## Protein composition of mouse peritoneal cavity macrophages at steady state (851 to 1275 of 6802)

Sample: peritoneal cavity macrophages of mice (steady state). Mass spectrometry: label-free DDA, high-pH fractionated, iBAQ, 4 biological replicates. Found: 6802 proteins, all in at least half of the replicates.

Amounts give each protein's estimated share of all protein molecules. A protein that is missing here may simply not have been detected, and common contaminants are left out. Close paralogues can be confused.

gene name	accession	protein	abundance (%)
Nucb1	Q02819	Nucleobindin-1	0.016
Lmnb2	P21619	Lamin-B2	0.016
Ddx17	Q501J6	Probable ATP-dependent RNA helicase DDX17	0.016
Pon3	Q62087	Serum paraoxonase/lactonase 3	0.016
Cebpb	P28033	CCAAT/enhancer-binding protein beta	0.016
Ndufb3	Q9CQZ6	NADH dehydrogenase [ubiquinone] 1 beta subcomplex subunit 3	0.016
Septin9	Q80UG5	Septin-9	0.016
Wasf2	Q8BH43	Actin-binding protein WASF2	0.016
Pdcd5	P56812	Programmed cell death protein 5	0.016
Ndufb10	Q9DCS9	NADH dehydrogenase [ubiquinone] 1 beta subcomplex subunit 10	0.016
Fbl	P35550	rRNA 2'-O-methyltransferase fibrillarin	0.016
Pdlim5	Q8CI51	PDZ and LIM domain protein 5	0.016
Psmc5	P62196	26S proteasome regulatory subunit 8	0.016
Mlec	Q6ZQI3	Malectin	0.016
Tmx1	Q8VBT0	Thioredoxin-related transmembrane protein 1	0.016
Fh	P97807	Fumarate hydratase, mitochondrial	0.016
Lamtor1	Q9CQ22	Ragulator complex protein LAMTOR1	0.015
Ssb	P32067	Lupus La protein homolog	0.015
Pafah1b1	P63005	Platelet-activating factor acetylhydrolase IB subunit beta	0.015
Parvb	Q9ES46	Beta-parvin	0.015
Eif6	O55135	Eukaryotic translation initiation factor 6	0.015
Dnajc3	Q91YW3	DnaJ homolog subfamily C member 3	0.015
Prkar1a	Q9DBC7	cAMP-dependent protein kinase type I-alpha regulatory subunit	0.015
Pacsin2	Q9WVE8	Protein kinase C and casein kinase substrate in neurons protein 2	0.015
Pld4	Q8BG07	5'-3' exonuclease PLD4	0.015
Dhx15	O35286	ATP-dependent RNA helicase DHX15	0.015
Eif3l	Q8QZY1	Eukaryotic translation initiation factor 3 subunit L	0.015
Rbm14	Q8C2Q3	RNA-binding protein 14	0.015
Pde2a	Q922S4	cGMP-dependent 3',5'-cyclic phosphodiesterase	0.015
Dock2	Q8C3J5	Dedicator of cytokinesis protein 2	0.015
Pcyox1	Q9CQF9	Prenylcysteine oxidase 1	0.015
Tmed9	Q99KF1	Transmembrane emp24 domain-containing protein 9	0.015
Ufm1	P61961	Ubiquitin-fold modifier 1	0.015
Snrpa1	P57784	U2 small nuclear ribonucleoprotein A'	0.015
Chlsn	Q9CXL3	Cholesin	0.015
Dync1h1	Q9JHU4	Cytoplasmic dynein 1 heavy chain 1	0.015
Acot13	Q9CQR4	Acyl-coenzyme A thioesterase 13	0.015
Rsu1	Q01730	Ras suppressor protein 1	0.015
Cpt1a	P97742	Carnitine O-palmitoyltransferase 1, liver isoform	0.015
Ndufv1	Q91YT0	NADH dehydrogenase [ubiquinone] flavoprotein 1, mitochondrial	0.015
Hmga1	P17095	High mobility group protein HMG-I/HMG-Y	0.015
Mpp1	P70290	55 kDa erythrocyte membrane protein	0.015
Scamp1	Q8K021	Secretory carrier-associated membrane protein 1	0.015
Ptgr2	Q8VDQ1	Prostaglandin reductase 2	0.015
Eif3b	Q8JZQ9	Eukaryotic translation initiation factor 3 subunit B	0.015
Atp6v1d	P57746	V-type proton ATPase subunit D	0.015
Srsf6	Q3TWW8	Serine/arginine-rich splicing factor 6	0.015
Gatd1	Q8BFQ8	Glutamine amidotransferase-like class 1 domain-containing protein 1	0.015
Actr1a	P61164	Alpha-centractin	0.015
Cbr1	P48758	Carbonyl reductase [NADPH] 1	0.015
Kgd4	Q9CQX8	Alpha-ketoglutarate dehydrogenase component 4	0.015
Ccdc50	Q810U5	Coiled-coil domain-containing protein 50	0.015
Psmd11	Q8BG32	26S proteasome non-ATPase regulatory subunit 11	0.015
Msra	Q9D6Y7	Mitochondrial peptide methionine sulfoxide reductase	0.015
Luc7l2	Q7TNC4	Putative RNA-binding protein Luc7-like 2	0.014
Rer1	Q9CQU3	Protein RER1	0.014
Fkbp4	P30416	Peptidyl-prolyl cis-trans isomerase FKBP4	0.014
Snrpb/Snrpn	P27048	Small nuclear ribonucleoprotein-associated protein B	0.014
Sgpl1	Q8R0X7	Sphingosine-1-phosphate lyase 1	0.014
Ndufb1	P0DN34	NADH dehydrogenase [ubiquinone] 1 beta subcomplex subunit 1	0.014
Glrx3	Q9CQM9	Glutaredoxin-3	0.014
Tmed7	E9Q7G1	Transmembrane emp24 domain-containing protein 7	0.014
Lgals9	O08573	Galectin-9	0.014
Ncf4	P97369	Neutrophil cytosol factor 4	0.014
Psmc2	P46471	26S proteasome regulatory subunit 7	0.014
Nt5e	Q61503	5'-nucleotidase	0.014
Ndufs5	Q99LY9	NADH dehydrogenase [ubiquinone] iron-sulfur protein 5	0.014
Nop56	Q9D6Z1	Nucleolar protein 56	0.014
Dhx9	O70133	ATP-dependent RNA helicase A	0.014
Sars1	P26638	Serine--tRNA ligase, cytoplasmic	0.014
Gatd3	Q9D172	Glutamine amidotransferase-like class 1 domain-containing protein 3, mitochondrial	0.014
Eif3f	Q9DCH4	Eukaryotic translation initiation factor 3 subunit F	0.014
Arrb1	Q8BWG8	Beta-arrestin-1	0.014
Timm8a1	Q9WVA2	Mitochondrial import inner membrane translocase subunit Tim8 A	0.014
Bsg	P18572	Basigin	0.014
Decr1	Q9CQ62	2,4-dienoyl-CoA reductase [(3E)-enoyl-CoA-producing], mitochondrial	0.014
Pcna	P17918	Proliferating cell nuclear antigen	0.014
Rbbp4	Q60972	Histone-binding protein RBBP4	0.014
Dpm3	Q9D1Q4	Dolichol-phosphate mannosyltransferase subunit 3	0.014
Ctbp1	O88712	C-terminal-binding protein 1	0.014
Ldhb	P16125	L-lactate dehydrogenase B chain	0.014
Hsd17b4	P51660	Peroxisomal multifunctional enzyme type 2	0.014
Mvp	E9Q3X0	Major vault protein	0.014
RTRAF	Q9CQE8	RNA transcription, translation and transport factor protein	0.014
Chchd2	Q9D1L0	Coiled-coil-helix-coiled-coil-helix domain-containing protein 2	0.014
Rad23b	P54728	UV excision repair protein RAD23 homolog B	0.014
Capn2	O08529	Calpain-2 catalytic subunit	0.014
Vapb	Q9QY76	Vesicle-associated membrane protein-associated protein B	0.014
Nherf1	P70441	Na(+)/H(+) exchange regulatory cofactor NHE-RF1	0.014
Srm	Q64674	Spermidine synthase	0.014
Acyp1	P56376	Acylphosphatase-1	0.014
Gyg1	Q9R062	Glycogenin-1	0.014
Eif3i	Q9QZD9	Eukaryotic translation initiation factor 3 subunit I	0.014
Eif3a	P23116	Eukaryotic translation initiation factor 3 subunit A	0.014
Snrnp70	Q62376	U1 small nuclear ribonucleoprotein 70 kDa	0.014
Trmt112	Q9DCG9	Multifunctional methyltransferase subunit TRM112-like protein	0.014
Nampt	Q99KQ4	Nicotinamide phosphoribosyltransferase	0.014
Ppp3r1	Q63810	Calcineurin subunit B type 1	0.014
Tomm22	Q9CPQ3	Mitochondrial import receptor subunit TOM22 homolog	0.014
Cpa3	P15089	Mast cell carboxypeptidase A	0.014
Rab8a	P55258	Ras-related protein Rab-8A	0.014
Dpp3	Q99KK7	Dipeptidyl peptidase 3	0.014
Ckap4	Q8BMK4	Cytoskeleton-associated protein 4	0.014
Vcl	Q64727	Vinculin	0.014
Plekho2	Q8K124	Pleckstrin homology domain-containing family O member 2	0.014
Vti1b	O88384	Vesicle transport through interaction with t-SNAREs homolog 1B	0.014
Pgm2	Q7TSV4	Phosphopentomutase	0.014
Rars1	Q9D0I9	Arginine--tRNA ligase, cytoplasmic	0.014
Ap1m1	P35585	AP-1 complex subunit mu-1	0.013
Diaph1	O08808	Protein diaphanous homolog 1	0.013
Cyc1	Q9D0M3	Cytochrome c1, heme protein, mitochondrial	0.013
Csnk2b	P67871	Casein kinase II subunit beta	0.013
Gng5	Q80SZ7	Guanine nucleotide-binding protein G(I)/G(S)/G(O) subunit gamma-5	0.013
Ninj1	O70131	Ninjurin-1	0.013
Psmb6	Q60692	Proteasome subunit beta type-6	0.013
Isyna1	Q9JHU9	Inositol-3-phosphate synthase 1	0.013
Farsb	Q9WUA2	Phenylalanine--tRNA ligase beta subunit	0.013
Acaca	Q5SWU9	Acetyl-CoA carboxylase 1	0.013
Eif2s2	Q99L45	Eukaryotic translation initiation factor 2 subunit 2	0.013
Aifm1	Q9Z0X1	Apoptosis-inducing factor 1, mitochondrial	0.013
Copb1	Q9JIF7	Coatomer subunit beta	0.013
Rcc2	Q8BK67	Protein RCC2	0.013
Dek	Q7TNV0	Protein DEK	0.013
C5ar1	P30993	C5a anaphylatoxin chemotactic receptor 1	0.013
Tubb6	Q922F4	Tubulin beta-6 chain	0.013
Asph	Q8BSY0	Aspartyl/asparaginyl beta-hydroxylase	0.013
Khdrbs1	Q60749	KH domain-containing, RNA-binding, signal transduction-associated protein 1	0.013
Impdh2	P24547	Inosine-5'-monophosphate dehydrogenase 2	0.013
Chchd3	Q9CRB9	MICOS complex subunit Mic19	0.013
Mrpl12	Q9DB15	Large ribosomal subunit protein bL12m	0.013
Tmed2	Q9R0Q3	Transmembrane emp24 domain-containing protein 2	0.013
Ifi30	Q9ESY9	Gamma-interferon-inducible lysosomal thiol reductase	0.013
Mapkapk2	P49138	MAP kinase-activated protein kinase 2	0.013
Ndufv2	Q9D6J6	NADH dehydrogenase [ubiquinone] flavoprotein 2, mitochondrial	0.013
Strap	Q9Z1Z2	Serine-threonine kinase receptor-associated protein	0.013
Pfdn4	E9Q6U4	Prefoldin subunit 4	0.013
Ap3s1	Q9DCR2	AP-3 complex subunit sigma-1	0.013
Psmc6	P62334	26S proteasome regulatory subunit 10B	0.013
Cand1	Q6ZQ38	Cullin-associated NEDD8-dissociated protein 1	0.013
Mydgf	Q9CPT4	Myeloid-derived growth factor	0.013
Psmb9	P28076	Proteasome subunit beta type-9	0.013
Bax	Q07813	Apoptosis regulator BAX	0.013
Mtarc2	Q922Q1	Mitochondrial amidoxime reducing component 2	0.013
Akr1c13	Q8VC28	Aldo-keto reductase family 1 member C13	0.013
Skap2	Q3UND0	Src kinase-associated phosphoprotein 2	0.013
Psmb10	O35955	Proteasome subunit beta type-10	0.013
Pafah1b2	Q61206	Platelet-activating factor acetylhydrolase IB subunit alpha2	0.013
Magohb	Q9CQL1	Protein mago nashi homolog 2	0.013
Necap2	Q9D1J1	Adaptin ear-binding coat-associated protein 2	0.013
Atp6v1h	Q8BVE3	V-type proton ATPase subunit H	0.013
Nap1l1	P28656	Nucleosome assembly protein 1-like 1	0.013
Immt	Q8CAQ8	MICOS complex subunit Mic60	0.013
Glul	P15105	Glutamine synthetase	0.013
Pltp	P55065	Phospholipid transfer protein	0.013
Ddx1	Q91VR5	ATP-dependent RNA helicase DDX1	0.013
Slc35a4	A0A087WQH8		0.013
Myo1f	P70248	Unconventional myosin-If	0.013
Lsm4	Q9QXA5	U6 snRNA-associated Sm-like protein LSm4	0.013
Q91V76	Q91V76	Ester hydrolase C11orf54 homolog	0.013
Rps27a	P62983	Ubiquitin-ribosomal protein eS31 fusion protein	0.013
Psmb7	P70195	Proteasome subunit beta type-7	0.013
Copb2	O55029	Coatomer subunit beta'	0.012
Lpcat2	Q8BYI6	Lysophosphatidylcholine acyltransferase 2	0.012
Eif3d	O70194	Eukaryotic translation initiation factor 3 subunit D	0.012
Nptn	P97300	Neuroplastin	0.012
Tmed5	Q9CXE7	Transmembrane emp24 domain-containing protein 5	0.012
Stxbp2	Q64324	Syntaxin-binding protein 2	0.012
Fubp1	Q91WJ8	Far upstream element-binding protein 1	0.012
Ubl5	Q9EPV8	Ubiquitin-like protein 5	0.012
Syk	P48025	Tyrosine-protein kinase SYK	0.012
Ergic1	Q9DC16	Endoplasmic reticulum-Golgi intermediate compartment protein 1	0.012
Snx6	Q6P8X1	Sorting nexin-6	0.012
Vars1	Q9Z1Q9	Valine--tRNA ligase	0.012
Ndufs2	Q91WD5	NADH dehydrogenase [ubiquinone] iron-sulfur protein 2, mitochondrial	0.012
Map2k1	P31938	Dual specificity mitogen-activated protein kinase kinase 1	0.012
Prmt1	Q9JIF0	Protein arginine N-methyltransferase 1	0.012
Cd48	P18181	CD48 antigen	0.012
Mat2a	Q3THS6	S-adenosylmethionine synthase isoform type-2	0.012
Eps15	P42567	Epidermal growth factor receptor substrate 15	0.012
Trappc3	O55013	Trafficking protein particle complex subunit 3	0.012
Tmbim6	Q9D2C7	Bax inhibitor 1	0.012
Adprh	P54923	ADP-ribosylhydrolase ARH1	0.012
Psmd3	P14685	26S proteasome non-ATPase regulatory subunit 3	0.012
Eif3c	Q8R1B4	Eukaryotic translation initiation factor 3 subunit C	0.012
Ap1s2	Q9DB50	AP-1 complex subunit sigma-2	0.012
Eif3e	P60229	Eukaryotic translation initiation factor 3 subunit E	0.012
Trim28	Q62318	Transcription intermediary factor 1-beta	0.012
Ndufa7	Q9Z1P6	NADH dehydrogenase [ubiquinone] 1 alpha subcomplex subunit 7	0.012
Lypla2	Q9WTL7	Acyl-protein thioesterase 2	0.012
Sec31a	Q3UPL0	Protein transport protein Sec31A	0.012
Znf706	Q9D115	Zinc finger protein 706	0.012
Rras	P10833	Ras-related protein R-Ras	0.012
Dhrs1	Q99L04	Dehydrogenase/reductase SDR family member 1	0.012
Nckap1l	Q8K1X4	Nck-associated protein 1-like	0.012
Dlat	Q8BMF4	Dihydrolipoyllysine-residue acetyltransferase component of pyruvate dehydrogenase complex, mitochondrial	0.012
Atg3	Q9CPX6	Ubiquitin-like-conjugating enzyme ATG3	0.012
Gbp2	Q9Z0E6	Guanylate-binding protein 2	0.012
Csk	P41241	Tyrosine-protein kinase CSK	0.012
Ndufa10	Q99LC3	NADH dehydrogenase [ubiquinone] 1 alpha subcomplex subunit 10, mitochondrial	0.012
Eif3k	Q9DBZ5	Eukaryotic translation initiation factor 3 subunit K	0.012
Dab2	P98078	Disabled homolog 2	0.012
Fcn1	O70165	Ficolin-1	0.012
Gm2a	Q60648	Ganglioside GM2 activator	0.012
Qki	Q9QYS9	KH domain-containing RNA-binding protein QKI	0.012
Etfdh	Q921G7	Electron transfer flavoprotein-ubiquinone oxidoreductase, mitochondrial	0.012
Pcmt1	P23506	Protein-L-isoaspartate(D-aspartate) O-methyltransferase	0.012
Kcnab2	P62482	Voltage-gated potassium channel subunit beta-2	0.012
Gnaq	P21279	Guanine nucleotide-binding protein G(q) subunit alpha	0.012
Ak2	Q9WTP6	Adenylate kinase 2, mitochondrial	0.012
Plec	Q9QXS1	Plectin	0.012
Atp5if1	O35143	ATPase inhibitor, mitochondrial	0.012
Ptprc	P06800	Receptor-type tyrosine-protein phosphatase C	0.012
Eif3g	Q9Z1D1	Eukaryotic translation initiation factor 3 subunit G	0.012
Api5	O35841	Apoptosis inhibitor 5	0.011
Arf6	P62331	ADP-ribosylation factor 6	0.011
Abca9	Q8K449	ATP-binding cassette sub-family A member 9	0.011
Pura	P42669	Transcriptional activator protein Pur-alpha	0.011
Ufc1	Q9CR09	Ubiquitin-fold modifier-conjugating enzyme 1	0.011
Rgs18	Q99PG4	Regulator of G-protein signaling 18	0.011
Bola2	Q8BGS2	BolA-like protein 2	0.011
Nop58	Q6DFW4	Nucleolar protein 58	0.011
Rab11fip5	A0A0N4SW73	Rab11 family-interacting protein 5	0.011
Mycbp	Q9EQS3	c-Myc-binding protein	0.011
Tecr	Q9CY27	Very-long-chain enoyl-CoA reductase	0.011
Snrpc	Q62241	U1 small nuclear ribonucleoprotein C	0.011
Nudt21	Q9CQF3	Cleavage and polyadenylation specificity factor subunit 5	0.011
Ewsr1	Q61545	RNA-binding protein EWS	0.011
Cox17	P56394	Cytochrome c oxidase copper chaperone	0.011
Tm9sf3	Q9ET30	Transmembrane 9 superfamily member 3	0.011
Pdap1	Q3UHX2	28 kDa heat- and acid-stable phosphoprotein	0.011
Ilk	O55222	Scaffold protein ILK	0.011
Tomm34	Q9CYG7	Mitochondrial import receptor subunit TOM34	0.011
Clic4	Q9QYB1	Chloride intracellular channel protein 4	0.011
Csnk2a1	Q60737	Casein kinase II subunit alpha	0.011
Pdxk	Q8K183	Pyridoxal kinase	0.011
Mat2b	Q99LB6	Methionine adenosyltransferase 2 subunit beta	0.011
Sypl1	O09117	Synaptophysin-like protein 1	0.011
Tmem33	Q9CR67	Transmembrane protein 33	0.011
Ube2k	P61087	Ubiquitin-conjugating enzyme E2 K	0.011
Dhdh	Q9DBB8	Trans-1,2-dihydrobenzene-1,2-diol dehydrogenase	0.011
Pyhin1	Q8BV49	Pyrin and HIN domain-containing protein 1	0.011
Capn1	O35350	Calpain-1 catalytic subunit	0.011
Camk2d	Q6PHZ2	Calcium/calmodulin-dependent protein kinase type II subunit delta	0.011
Tcea1	P10711	Transcription elongation factor A protein 1	0.011
Paics	Q9DCL9	Bifunctional phosphoribosylaminoimidazole carboxylase/phosphoribosylaminoimidazole succinocarboxamide synthetase	0.011
Uso1	Q9Z1Z0	General vesicular transport factor p115	0.011
Pfdn2	O70591	Prefoldin subunit 2	0.011
Evi2b	Q8VD58	Protein EVI2B	0.011
Purb	O35295	Transcriptional regulator protein Pur-beta	0.011
Brk1	Q91VR8	Protein BRICK1	0.011
Copg1	Q9QZE5	Coatomer subunit gamma-1	0.011
Igkv1-122	A0A140T8M9	Immunoglobulin kappa chain variable 1-122	0.011
Lrp1	Q91ZX7	Prolow-density lipoprotein receptor-related protein 1	0.011
Rap1gds1	E9Q912	Rap1 GTPase-GDP dissociation stimulator 1	0.011
Clec10a	P49300	C-type lectin domain family 10 member A	0.011
Snx12	O70493	Sorting nexin-12	0.011
Mcfd2	Q8K5B2	Multiple coagulation factor deficiency protein 2 homolog	0.011
Nipsnap3b	Q9CQE1	Protein NipSnap homolog 3B	0.011
Dnajc8	Q6NZB0	DnaJ homolog subfamily C member 8	0.011
Snapin	Q9Z266	SNARE-associated protein Snapin	0.011
Ceacam1/Ceacam2	P31809	Cell adhesion molecule CEACAM1	0.011
Sf3b3	Q921M3	Splicing factor 3B subunit 3	0.011
Nudt8	Q9CR24	Mitochondrial coenzyme A diphosphatase NUDT8	0.011
Kif5b	Q61768	Kinesin-1 heavy chain	0.011
Mpdu1	Q9R0Q9	Mannose-P-dolichol utilization defect 1 protein	0.01
Dync1i2	O88487	Cytoplasmic dynein 1 intermediate chain 2	0.01
Pfdn1	Q9CWM4	Prefoldin subunit 1	0.01
Rpia	P47968	Ribose-5-phosphate isomerase	0.01
Rras2	P62071	Ras-related protein R-Ras2	0.01
Idh3b	Q91VA7	Isocitrate dehydrogenase	0.01
Mbnl1	Q9JKP5	Muscleblind-like protein 1	0.01
Nudc	O35685	Nuclear migration protein nudC	0.01
Coro7	Q9D2V7	Coronin-7	0.01
Dcps	Q9DAR7	m7GpppX diphosphatase	0.01
Rcc1	Q8VE37	Regulator of chromosome condensation	0.01
Ifi205b	Q08619	Interferon-activable protein 205-B	0.01
Plpbp	Q9Z2Y8	Pyridoxal phosphate homeostasis protein	0.01
Sgta	Q8BJU0	Small glutamine-rich tetratricopeptide repeat-containing protein alpha	0.01
Celf2	Q9Z0H4	CUGBP Elav-like family member 2	0.01
Btf3l4	Q9CQH7	Transcription factor BTF3 homolog 4	0.01
Psmd2	Q8VDM4	26S proteasome non-ATPase regulatory subunit 2	0.01
Cmtm6	Q9CZ69	CKLF-like MARVEL transmembrane domain-containing protein 6	0.01
Cd38	P56528	ADP-ribosyl cyclase/cyclic ADP-ribose hydrolase 1	0.01
Eif4a2	P10630	Eukaryotic initiation factor 4A-II	0.01
U2af1/U2af1l4	Q9D883	Splicing factor U2AF 35 kDa subunit	0.01
Stat1	P42225	Signal transducer and activator of transcription 1	0.01
Ndufa11	Q9D8B4	NADH dehydrogenase [ubiquinone] 1 alpha subcomplex subunit 11	0.01
Rps6ka3	P18654	Ribosomal protein S6 kinase alpha-3	0.01
Mpc2	Q9D023	Mitochondrial pyruvate carrier 2	0.01
Mapk3	Q63844	Mitogen-activated protein kinase 3	0.01
Ddx6	P54823	Probable ATP-dependent RNA helicase DDX6	0.01
Slc25a13	Q9QXX4	Electrogenic aspartate/glutamate antiporter SLC25A13, mitochondrial	0.01
Sugt1	Q9CX34	Protein SGT1 homolog	0.01
Dnajc5	P60904	DnaJ homolog subfamily C member 5	0.01
Atp6v0c	P63082	V-type proton ATPase 16 kDa proteolipid subunit c	0.01
Erap1	Q9EQH2	Endoplasmic reticulum aminopeptidase 1	0.01
Ndufa2	Q9CQ75	NADH dehydrogenase [ubiquinone] 1 alpha subcomplex subunit 2	0.0099
Ahsa1	Q8BK64	Activator of 90 kDa heat shock protein ATPase homolog 1	0.0099
Derl1	Q99J56	Derlin-1	0.0099
Abce1	P61222	ATP-binding cassette sub-family E member 1	0.0099
Eprs1	Q8CGC7	Bifunctional glutamate/proline--tRNA ligase	0.0099
Sf1	Q64213	Splicing factor 1	0.0099
Acaa1a/Acaa1b	Q921H8	3-ketoacyl-CoA thiolase A, peroxisomal	0.0099
Gars1	Q9CZD3	Glycine--tRNA ligase	0.0099
Prpf19	Q99KP6	Pre-mRNA-processing factor 19	0.0098
Ndufb5	Q9CQH3	NADH dehydrogenase [ubiquinone] 1 beta subcomplex subunit 5, mitochondrial	0.0098
Sh3bp1	P55194	SH3 domain-binding protein 1	0.0098
Psmc3	O88685	26S proteasome regulatory subunit 6A	0.0098
Ndufs8	Q8K3J1	NADH dehydrogenase [ubiquinone] iron-sulfur protein 8, mitochondrial	0.0098
Smap2	Q7TN29	Stromal membrane-associated protein 2	0.0098
Ppp1r7	Q3UM45	Protein phosphatase 1 regulatory subunit 7	0.0098
Fyb1	O35601	FYN-binding protein 1	0.0098
Psma2	P49722	Proteasome subunit alpha type-2	0.0098
Pts	Q9R1Z7	6-pyruvoyl tetrahydrobiopterin synthase	0.0098
Adgre5	Q9Z0M6	Adhesion G protein-coupled receptor E5	0.0098
Psmd13	Q9WVJ2	26S proteasome non-ATPase regulatory subunit 13	0.0097
Tmem167a	Q9CR64	Protein kish-A	0.0097
Aco1	P28271	Cytoplasmic aconitate hydratase	0.0097
Tor4a	Q8BH02	Torsin-4A	0.0097
Pdia5	Q921X9	Protein disulfide-isomerase A5	0.0097
Aspa	Q8R3P0	Aspartoacylase	0.0097
Rprd1b	Q9CSU0	Regulation of nuclear pre-mRNA domain-containing protein 1B	0.0097
Cast	P51125	Calpastatin	0.0096
Rab5a	Q9CQD1	Ras-related protein Rab-5A	0.0096
Oas1a	P11928	2'-5'-oligoadenylate synthase 1A	0.0096
Gorasp2	Q99JX3	Golgi reassembly-stacking protein 2	0.0096
Nadk	P58058	NAD kinase	0.0095
Vsir	A0A171EBK7	V-set immunoregulatory receptor	0.0095
Slc25a24	Q8BMD8	Mitochondrial adenyl nucleotide antiporter SLC25A24	0.0095
Psmc1	P62192	26S proteasome regulatory subunit 4	0.0095
Sf3a3	Q9D554	Splicing factor 3A subunit 3	0.0095
Btf3	Q64152	Transcription factor BTF3	0.0094
Cpq	Q9WVJ3	Carboxypeptidase Q	0.0094
Ifi47	Q61635	GTP-binding protein	0.0094
Usp14	Q9JMA1	Ubiquitin carboxyl-terminal hydrolase 14	0.0094
Sh3kbp1	Q8R550	SH3 domain-containing kinase-binding protein 1	0.0094
Acp1	Q9D358	Low molecular weight phosphotyrosine protein phosphatase	0.0093
Tra2b	P62996	Transformer-2 protein homolog beta	0.0093
Pccb	Q99MN9	Propionyl-CoA carboxylase beta chain, mitochondrial	0.0093
Drap1	Q9D6N5	Dr1-associated corepressor	0.0092
Ptgr3	Q8BGC4	Prostaglandin reductase-3	0.0092
Eif4e	P63073	Eukaryotic translation initiation factor 4E	0.0092
S100a11	P50543	Protein S100-A11	0.0092
Nudt16	Q6P3D0	U8 snoRNA-decapping enzyme	0.0092
Gng2	P63213	Guanine nucleotide-binding protein G(I)/G(S)/G(O) subunit gamma-2	0.0092
Dpp7	Q9ET22	Dipeptidyl peptidase 2	0.0091
Ndufa6	Q9CQZ5	NADH dehydrogenase [ubiquinone] 1 alpha subcomplex subunit 6	0.0091
Chmp5	Q9D7S9	Charged multivesicular body protein 5	0.0091
Pfdn6	Q03958	Prefoldin subunit 6	0.0091
Tollip	Q9QZ06	Toll-interacting protein	0.0091
Dync1li1	Q8R1Q8	Cytoplasmic dynein 1 light intermediate chain 1	0.0091
Tha1	Q6XPS7	L-threonine aldolase	0.0091
Snap29	Q9ERB0	Synaptosomal-associated protein 29	0.0091
Rab5b	P61021	Ras-related protein Rab-5B	0.0091
Ssbp1	Q9CYR0	Single-stranded DNA-binding protein, mitochondrial	0.0091
Plcg2	Q8CIH5	1-phosphatidylinositol 4,5-bisphosphate phosphodiesterase gamma-2	0.0091
Naaa	Q9D7V9	N-acylethanolamine-hydrolyzing acid amidase	0.0091
Rbm39	Q8VH51	RNA-binding protein 39	0.0091
Stk10	O55098	Serine/threonine-protein kinase 10	0.0091
Mcts1	Q9DB27	Malignant T-cell-amplified sequence 1	0.0091
Lims1	Q99JW4	LIM and senescent cell antigen-like-containing domain protein 1	0.0091
Elmo1	Q8BPU7	Engulfment and cell motility protein 1	0.0091
Tmt1a	Q8C6B0	Methyltransferase like 7A1	0.009
Dok2	O70469	Docking protein 2	0.009
Pdcd6	P12815	Programmed cell death protein 6	0.009
Sf3a1	Q8K4Z5	Splicing factor 3A subunit 1	0.009
Pml	Q60953	Protein PML	0.009
Gmfb	Q9CQI3	Glia maturation factor beta	0.009
Uap1l1	Q3TW96	UDP-N-acetylhexosamine pyrophosphorylase-like protein 1	0.009
Sdf2l1	Q9ESP1	Stromal cell-derived factor 2-like protein 1	0.009
Ist1	Q9CX00	IST1 homolog	0.009
Sdcbp	O08992	Syntenin-1	0.009
Hdac1	O09106	Histone deacetylase 1	0.0089
Ppp2r2a	Q6P1F6	Serine/threonine-protein phosphatase 2A 55 kDa regulatory subunit B alpha isoform	0.0089
Ndufc2	Q9CQ54	NADH dehydrogenase [ubiquinone] 1 subunit C2	0.0089
Lsm8	Q6ZWM4	U6 snRNA-associated Sm-like protein LSm8	0.0089
Gnas	P63094	Guanine nucleotide-binding protein G(s) subunit alpha isoforms short	0.0089
Nme1	P15532	Nucleoside diphosphate kinase A	0.0089
Rangap1	P46061	Ran GTPase-activating protein 1	0.0089
Cnpy3	Q9DAU1	Protein canopy homolog 3	0.0088
Naa50	Q6PGB6	N-alpha-acetyltransferase 50	0.0088
Adprs	Q8CG72	ADP-ribosylhydrolase ARH3	0.0088
Blmh	Q8R016	Bleomycin hydrolase	0.0088
Apip	Q9WVQ5	Methylthioribulose-1-phosphate dehydratase	0.0088
Ap3m1	Q9JKC8	AP-3 complex subunit mu-1	0.0088
Ctps2	P70303	CTP synthase 2	0.0088
Chordc1	Q9D1P4	Cysteine and histidine-rich domain-containing protein 1	0.0087
Me2	Q99KE1	NAD-dependent malic enzyme, mitochondrial	0.0087
Actn1	Q7TPR4	Alpha-actinin-1	0.0087
Itsn1	Q9Z0R4	Intersectin-1	0.0087
Adissp	Q9D1K7	Adipose-secreted signaling protein	0.0087
Psmd6	Q99JI4	26S proteasome non-ATPase regulatory subunit 6	0.0087
Rab21	P35282	Ras-related protein Rab-21	0.0087
Got1	P05201	Aspartate aminotransferase, cytoplasmic	0.0087
Selp	Q01102	P-selectin	0.0087
Top1	Q04750	DNA topoisomerase 1	0.0087
Hnrnpul1	Q8VDM6	Heterogeneous nuclear ribonucleoprotein U-like protein 1	0.0087
Tbxas1	P36423	Thromboxane-A synthase	0.0087
Npepl1	Q6NSR8	Probable aminopeptidase NPEPL1	0.0086
Tpm1	G5E8R1	Tropomyosin 1, alpha	0.0086
Cxcl13	O55038	C-X-C motif chemokine 13	0.0086
Gmppb	Q8BTZ7	Mannose-1-phosphate guanylyltransferase catalytic subunit beta	0.0086
Vasp	P70460	Vasodilator-stimulated phosphoprotein	0.0086
Abhd12	Q99LR1	Lysophosphatidylserine lipase ABHD12	0.0086
Eif4g1	Q6NZJ6	Eukaryotic translation initiation factor 4 gamma 1	0.0086
Prkcd	P28867	Protein kinase C delta type	0.0086
Pon2	Q62086	Serum paraoxonase/arylesterase 2	0.0085
Znf207	Q9JMD0	BUB3-interacting and GLEBS motif-containing protein ZNF207	0.0085
Sord	Q64442	Sorbitol dehydrogenase	0.0085
Caprin1	Q60865	Caprin-1	0.0085
Slc25a12	Q8BH59	Electrogenic aspartate/glutamate antiporter SLC25A12, mitochondrial	0.0085
Eps15l1	Q60902	Epidermal growth factor receptor substrate 15-like 1	0.0085
Sirpa	P97797	Tyrosine-protein phosphatase non-receptor type substrate 1	0.0085
Tma7	Q8K003	Translation machinery-associated protein 7	0.0085
Rnaset2b	Q5FWA0	Ribonuclease T2	0.0085
Sh3glb1	Q9JK48	Endophilin-B1	0.0084
Sec23b	Q9D662	Protein transport protein Sec23B	0.0084
Rps6ka1	P18653	Ribosomal protein S6 kinase alpha-1	0.0084
Atp2a3	Q64518	Sarcoplasmic/endoplasmic reticulum calcium ATPase 3	0.0084
Ccr1	P51675	C-C chemokine receptor type 1	0.0084
Carhsp1	Q9CR86	Calcium-regulated heat stable protein 1	0.0084
Tm9sf2	P58021	Transmembrane 9 superfamily member 2	0.0084
Ethe1	Q9DCM0	Persulfide dioxygenase ETHE1, mitochondrial	0.0084
Prep	Q9QUR6	Prolyl endopeptidase	0.0084
Dpysl3	Q62188	Dihydropyrimidinase-related protein 3	0.0084